**Sus scrofa CLASP1 (Cytoplasmic linker associated protein 1)**

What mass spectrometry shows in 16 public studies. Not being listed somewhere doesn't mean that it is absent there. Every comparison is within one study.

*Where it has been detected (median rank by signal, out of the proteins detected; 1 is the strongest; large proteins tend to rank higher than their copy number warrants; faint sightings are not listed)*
- caudate nucleus [#1100 of 5100 (1 study)]
- anterior pituitary cells [#1600 of 6400 (1 study)]
- cerebral cortex [#1400 of 4600 (1 study)]
- longissimus dorsi muscle [#1600 of 5100 (1 study)]
- pituitary gland [#1800 of 6400 (1 study)]
- granulosa cells [#1500 of 3700 (2 studies, 1000 to 1900)]
- breast [#1200 of 2200 (1 study)]
- pancreatic ductal organoids [#2500 of 8300 (1 study)]
- lung [#2200 of 6100 (1 study)]
- right ventricle [#2000 of 5000 (1 study)]
- left ventricle [#2100 of 5000 (1 study)]
- left atrium [#2300 of 5200 (1 study)]
- right atrium [#2500 of 5200 (1 study)]
- endometrium [#2700 of 5100 (1 study)]
- heart left ventricle [#2200 of 3500 (1 study)]
- skeletal muscle [#2100 of 3000 (1 study)]
- pancreas [#4100 of 6500 (2 studies, 3600 to 4500)]
- liver [#3800 of 5600 (1 study)]